**Bacteroides thetaiotaomicron Flavoprotein (BT_4126)**

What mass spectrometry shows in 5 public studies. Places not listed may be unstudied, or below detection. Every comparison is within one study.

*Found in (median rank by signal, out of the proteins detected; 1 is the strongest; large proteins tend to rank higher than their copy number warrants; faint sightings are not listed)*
  cultured cells [no. 320 of 1900 (4 studies, 180 to 420)]
  cultured cells (Bacteroides thetaiotaomicron with Agathobacter rectalis) [no. 330 of 2000 (1 study)]

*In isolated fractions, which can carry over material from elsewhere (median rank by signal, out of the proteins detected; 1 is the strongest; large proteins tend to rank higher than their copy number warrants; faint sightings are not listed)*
  cultured cells, membranes [no. 860 of 3200 (1 study)]

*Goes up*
  BT1221 (G6PDH) deletion vs wild type [whole cells of Bacteroides thetaiotaomicron VPI-5482]: 1.5x (n=6)